**hpdb, 4-hydroxyphenylpyruvate dioxygenase in Danio rerio**

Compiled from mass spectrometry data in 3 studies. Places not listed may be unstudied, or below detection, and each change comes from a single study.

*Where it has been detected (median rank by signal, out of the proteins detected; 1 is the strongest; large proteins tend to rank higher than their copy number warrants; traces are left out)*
larval trunk — #1000 of 5700 (1 study)
larva — #1500 of 6000 (1 study)

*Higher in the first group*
day 28 (late stationary phase) vs day 4 (early exponential phase) — zebrafish PAC2 embryonic cell line cultured cells — quantified only in day 28 (n=3)